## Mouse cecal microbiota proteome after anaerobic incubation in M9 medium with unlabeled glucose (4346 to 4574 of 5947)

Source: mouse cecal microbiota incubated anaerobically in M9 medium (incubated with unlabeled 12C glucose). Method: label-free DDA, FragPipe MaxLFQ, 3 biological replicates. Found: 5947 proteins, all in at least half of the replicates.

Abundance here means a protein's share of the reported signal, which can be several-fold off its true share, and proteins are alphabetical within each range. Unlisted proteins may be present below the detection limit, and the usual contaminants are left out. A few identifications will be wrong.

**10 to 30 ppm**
* MGYG000321727_00831 (hypothetical protein)
* MGYG000321743_04495 (Ribosome-binding ATPase YchF)
* MGYG000321752_01896 (50S ribosomal protein L15)
* MGYG000321763_01305 (Serine hydroxymethyltransferase)
* MGYG000321781_01763 (Glutamate synthase)
* MGYG000321814_03702 (O-acetyl-L-homoserine sulfhydrylase)
* MGYG000321824_01986 (UvrABC system protein A)
* MGYG000321866_01854 (Chaperone protein DnaK)
* MGYG000321866_02597 (hypothetical protein)
* MGYG000321880_01541 (Glycine reductase complex component B subunit gamma)
* MGYG000321887_00476 (S-adenosylmethionine synthase)
* MGYG000321892_02862 (ATP-dependent Clp protease ATP-binding subunit ClpC)
* MGYG000321956_00585 (4-hydroxy-3-methylbut-2-enyl diphosphate reductase)
* MGYG000321992_00444 (Chemotaxis protein CheA)
* MGYG000321992_00623 (putative protein)
* MGYG000321997_00886 (Caffeyl-CoA reductase-Etf complex subunit CarE)
* MGYG000321997_01148 (hypothetical protein)
* MGYG000322004_02116 (Phosphoglycerate kinase)
* MGYG000322091_01386 (TonB-dependent receptor P3)
* MGYG000322093_02929 (Acetate kinase)
* MGYG000322096_02757 (Iron-sulfur cluster assembly scaffold protein IscU)
* MGYG000322168_01776 (UDP-glucose 4-epimerase)
* MGYG000322172_00460 (Polyribonucleotide nucleotidyltransferase)
* MGYG000322182_01668 (Reverse rubrerythrin-1)
* MGYG000322184_00005 (Elongation factor G)
* MGYG000322193_01086 (hypothetical protein)
* MGYG000322201_01478 (Propanediol utilization protein PduA)
* MGYG000322241_01956 (Xylose import ATP-binding protein XylG)
* MGYG000322265_01950 (Acyl-CoA dehydrogenase, short-chain specific)
* MGYG000322326_00593 (Reverse rubrerythrin-1)
* MGYG000322326_02680 (Glutamine synthetase)
* MGYG000322503_01852 (Uridine phosphorylase)
* MGYG000322559_03052 (Tryptophan synthase beta chain)
* MGYG000322685_00041 (Carbon monoxide dehydrogenase 1)
* MGYG000322711_01226 (Chemotaxis protein CheW)
* MGYG000322714_02004 (Phosphoenolpyruvate carboxykinase)
* MGYG000322995_03452 (HTH-type transcriptional repressor PurR)
* MGYG000323031_02442 (50S ribosomal protein L6)
* MGYG000323110_01946 (ATP-dependent Clp protease proteolytic subunit)
* MGYG000323178_00371 (Propionyl-CoA carboxylase beta chain)
* MGYG000323209_00869 (Cystathionine gamma-synthase)
* MGYG000323270_02814 (Acetylornithine deacetylase)
* MGYG000323363_01605 (Aldehyde-alcohol dehydrogenase)
* MGYG000323433_00981 (Inner membrane protein YqiK)
* MGYG000323440_02614 (hypothetical protein)
* MGYG000323469_01375 (hypothetical protein)
* MGYG000323495_02066 (Phosphate acetyltransferase)
* MGYG000323669_01377 (hypothetical protein)
* MGYG000323757_01253 (hypothetical protein)
* MGYG000323770_00445 (Chemotaxis protein CheW)
* MGYG000323782_01635 (Bifunctional purine biosynthesis protein PurH)
* MGYG000323785_01248 (Phosphoglucosamine mutase)
* MGYG000323835_01336 (Elongation factor Tu)
* MGYG000323838_01100 (Signal recognition particle protein)
* MGYG000323997_00626 (hypothetical protein)
* MGYG000324184_01340 (hypothetical protein)
* MGYG000324251_00522 (hypothetical protein)
* MGYG000324300_01805 (hypothetical protein)
* MGYG000324318_01486 (2-dehydro-3-deoxy-D-gluconate 5-dehydrogenase)
* MGYG000324451_00325 (3-methyl-2-oxobutanoate hydroxymethyltransferase)
* MGYG000324766_02441 (hypothetical protein)
* MGYG000324803_02340 (hypothetical protein)
* MGYG000324890_00498 (Inosine-5'-monophosphate dehydrogenase)
* MGYG000324920_01255 (ATP-dependent zinc metalloprotease FtsH)
* MGYG000324920_03135 (hypothetical protein)
* MGYG000324996_01121 (Propanediol utilization protein PduA)
* MGYG000325009_01750 (hypothetical protein)
* MGYG000325108_01916 (Aminoacyltransferase FemA)
* MGYG000325229_01866 (hypothetical protein)
* MGYG000325306_00835 (Purine nucleoside phosphorylase 1)
* MGYG000325315_01032 (Tyrosine phenol-lyase)
* MGYG000325380_00993 (Glycogen biosynthesis protein GlgD)
* MGYG000325408_01559
* MGYG000325458_00321 (hypothetical protein)
* MGYG000325499_02350 (hypothetical protein)
* MGYG000325532_01125 (DNA-directed RNA polymerase subunit beta)
* MGYG000325632_01023 (hypothetical protein)
* MGYG000325639_01229 (Glycine--tRNA ligase)
* MGYG000325663_01967 (50S ribosomal protein L14)
* MGYG000325666_00588 (Leucine--tRNA ligase)
* MGYG000325706_01438 (Tyrosine--tRNA ligase)
* MGYG000325711_01788 (General stress protein 16U)
* MGYG000326041_02002 (hypothetical protein)
* MGYG000326082_00200 (Crotonobetainyl-CoA reductase)
* MGYG000326132_00770 (hypothetical protein)
* MGYG000326304_01454 (Caffeyl-CoA reductase-Etf complex subunit CarE)
* MGYG000326362_01896 (hypothetical protein)
* MGYG000326384_00490 (Glycogen phosphorylase)
* MGYG000327322_02570 (ATP synthase subunit beta)
* MGYG000327447_01404 (hypothetical protein)
* MGYG000327533_01361 (Phosphoglucosamine mutase)
* MGYG000327779_01922 (GTP-binding protein TypA/BipA)
* MGYG000328029_00260 (hypothetical protein)
* MGYG000328029_00997 (Acetyl-coenzyme A carboxylase carboxyl transferase subunit alpha)
* MGYG000328212_01487 (Cell shape-determining protein MreB)
* MGYG000328214_00613 ((R)-2-hydroxyglutaryl-CoA dehydratase, subunit beta)
* MGYG000328305_01417 (Putative KHG/KDPG aldolase)
* MGYG000328363_03933 (Cysteine synthase A)
* MGYG000328392_01180 (Phosphoglucomutase)
* MGYG000328483_02897 (hypothetical protein)
* MGYG000328484_01287 (Na(+)-translocating NADH-quinone reductase subunit C)
* MGYG000328587_00263 (hypothetical protein)
* MGYG000328587_01016 (50S ribosomal protein L22)
* MGYG000329054_00834 (Acetylornithine aminotransferase)
* MGYG000329212_00912 (Dihydroxy-acid dehydratase)
* MGYG000329235_01612 (4-hydroxy-tetrahydrodipicolinate synthase)
* MGYG000329314_00824 (hypothetical protein)
* MGYG000329472_01804 (hypothetical protein)
* MGYG000329535_01425 (Elongation factor G)
* MGYG000329583_00552 (5-dehydro-2-deoxygluconokinase)
* MGYG000329640_03947 (hypothetical protein)
* MGYG000329879_00181 (Argininosuccinate lyase)
* MGYG000329967_03059 (50S ribosomal protein L7/L12)
* MGYG000330056_02297 (Ribonuclease J1)
* MGYG000330082_02240 (Acryloyl-CoA reductase electron transfer subunit gamma)
* MGYG000330231_00837 (putative protein)
* MGYG000330387_01603 (hypothetical protein)
* MGYG000330498_02368 (Glutamate dehydrogenase)
* MGYG000330739_01984 (Diaminopimelate decarboxylase)
* MGYG000331010_00340 (Phosphoenolpyruvate carboxykinase (ATP))
* MGYG000331096_00210 (Pyruvate, phosphate dikinase)
* MGYG000331110_02017 (ATP-dependent Clp protease ATP-binding subunit ClpX)
* MGYG000331140_00529 (Elongation factor G)
* MGYG000331646_02130 (Glycogen biosynthesis protein GlgD)
* MGYG000331676_00350 (Pyruvate, phosphate dikinase)
* MGYG000331749_00456 (30S ribosomal protein S15)
* MGYG000331866_01826 (hypothetical protein)
* MGYG000332227_01864 (Argininosuccinate lyase)
* MGYG000332631_03022 (Beta-galactosidase)
* MGYG000332975_00819 (hypothetical protein)
* MGYG000333126_01370 (putative efflux pump membrane transporter TtgB)
* MGYG000333380_00059 (hypothetical protein)
* MGYG000335030_01392 (PTS-dependent dihydroxyacetone kinase, dihydroxyacetone-binding subunit DhaK)
* MGYG000335085_00941 (Formate acetyltransferase)
* MGYG000336023_01040 (Ribosome-recycling factor)
* MGYG000336678_02513 (putative ABC transporter ATP-binding protein YheS)
* MGYG000336701_01052 (ATP phosphoribosyltransferase)
* MGYG000337346_01303 (Glutamine-binding periplasmic protein)
* MGYG000337346_01609 (Phosphoenolpyruvate carboxykinase (ATP))
* MGYG000337464_00827 (hypothetical protein)
* MGYG000338621_01395 (Gamma-glutamyl phosphate reductase)
* MGYG000338720_01583 (Intracellular exo-alpha-L-arabinofuranosidase 2)
* MGYG000338730_01550 (hypothetical protein)
* MGYG000339103_01604 (NADP-specific glutamate dehydrogenase)
* MGYG000339370_02029 (hypothetical protein)
* MGYG000340025_02484 (hypothetical protein)
* MGYG000340354_01242 (50S ribosomal protein L25)
* MGYG000340547_00163 (Cell division coordinator CpoB)
* MGYG000340547_02353 (Siroheme synthase)
* MGYG000340929_00111 (Propionyl-CoA:succinate CoA transferase)
* MGYG000342250_00426 (Pyruvate:ferredoxin oxidoreductase)
* MGYG000343033_01006 (Gamma-glutamyl phosphate reductase)
* MGYG000343621_00691 (D-proline reductase subunit gamma)
* MGYG000344166_02426 (Rubrerythrin)
* MGYG000344261_01582 (hypothetical protein)
* MGYG000344938_01082 (Glutamate synthase)
* MGYG000346297_01297 (L-arabinose transport system permease protein AraQ)
* MGYG000346396_01433 (hypothetical protein)
* MGYG000346396_01611 (Cysteine/Cysteine sulfinic acid decarboxylase)
* MGYG000346478_03284 (hypothetical protein)
* MGYG000347899_01976 (Cysteine synthase)
* MGYG000347970_01134 (hypothetical protein)
* MGYG000348428_03059 (Transcription termination/antitermination protein NusG)
* MGYG000348818_02507 (hypothetical protein)
* MGYG000349381_01121 (10 kDa chaperonin)
* MGYG000354761_02291 (hypothetical protein)
* MGYG000355858_02484 (Glucokinase)
* MGYG000356846_00551 (Fructosamine deglycase FrlB)
* MGYG000356993_01728 (Fructose-bisphosphate aldolase)
* MGYG000358629_01108 (Acetyl-CoA acetyltransferase)
* MGYG000358714_01564 (hypothetical protein)
* MGYG000359215_00685 (DNA-directed RNA polymerase subunit beta')
* MGYG000360905_02188 (Glyceraldehyde-3-phosphate dehydrogenase A)
* MGYG000362172_00031 (Formate dehydrogenase, mitochondrial)
* MGYG000362509_02216 (hypothetical protein)
* MGYG000363479_01740 (Chemotaxis protein CheV)
* MGYG000363589_00604 (NADP-reducing hydrogenase subunit HndD)
* MGYG000368006_00983 (Siroheme synthase)
* MGYG000368306_01665 (Cytidylate kinase)
* MGYG000369150_01325 (dTDP-glucose 4,6-dehydratase 2)
* MGYG000369961_00290 (Hydroxypyruvate reductase)
* MGYG000370092_00223 (putative protein)
* MGYG000370397_00478 (hypothetical protein)
* MGYG000372841_01365 (Foldase protein PrsA)
* MGYG000373149_01438 (hypothetical protein)
* MGYG000373154_02004 (hypothetical protein)
* MGYG000373846_02686 (Arginine--tRNA ligase)
* MGYG000374158_01689 (hypothetical protein)
* MGYG000374520_01926 (Na(+)-translocating NADH-quinone reductase subunit F)
* MGYG000374903_01594 (Ribonuclease E)
* MGYG000375169_00364 (dTDP-fucopyranose mutase)
* MGYG000375923_01531 (hypothetical protein)
* MGYG000378673_01084 (Acyl-CoA dehydrogenase, short-chain specific)
* MGYG000378713_01562 (Acetolactate synthase large subunit)
* MGYG000379392_00023 (hypothetical protein)
* MGYG000380395_00328 (30S ribosomal protein S2)
* MGYG000380680_01842 (Potassium-transporting ATPase ATP-binding subunit)
* MGYG000381205_00456 (ATP-dependent 6-phosphofructokinase)
* MGYG000383931_01833 (hypothetical protein)
* MGYG000384986_01143 (Elongation factor G)
* MGYG000386264_00861 (Chaperone protein HtpG)
* MGYG000386319_01143 (hypothetical protein)
* MGYG000388163_01153 (DNA-binding protein HU)
* MGYG000388197_00706 (hypothetical protein)
* MGYG000388446_00631 (N-succinylornithine carbamoyltransferase)
* MGYG000390475_01458 (Cysteine desulfurase)
* MGYG000390502_01418 (Outer membrane protein assembly factor BamD)
* MGYG000391923_01253 (D-xylose-proton symporter)
* MGYG000391972_01077 (PTS system glucose-specific EIICBA component)
* MGYG000393425_01248 (Lipoprotein LipO)
* MGYG000394073_00026 (Purine nucleoside phosphorylase 1)
* MGYG000405802_01748 (Butyrate kinase 2)
* MGYG000406675_02293 (Oligosaccharides import ATP-binding protein MsmX)
* MGYG000407876_00024 (Stage 0 sporulation protein J)
* MGYG000408814_00991 (Oligosaccharides import ATP-binding protein MsmX)
* MGYG000408846_00931 (Formate acetyltransferase)
* MGYG000409107_00872 (3-isopropylmalate dehydrogenase)
* MGYG000410507_00096 (O-acetyl-L-homoserine sulfhydrylase)
* MGYG000411834_01628 (Lactose transport system permease protein LacG)
* MGYG000413709_03540 (hypothetical protein)
* MGYG000416769_01664 (60 kDa chaperonin)
* MGYG000424786_01127 (hypothetical protein)
* MGYG000426200_00680 (Pyruvate:ferredoxin oxidoreductase)
* MGYG000426990_01377 (hypothetical protein)
* MGYG000427327_01612
* MGYG000430248_01994 (Aldehyde-alcohol dehydrogenase)
* MGYG000430658_00467 (Xylosidase/arabinosidase)
* MGYG000431434_02541 (Glycogen phosphorylase)
* Uqcrc1 (Cytochrome b-c1 complex subunit 1, mitochondrial)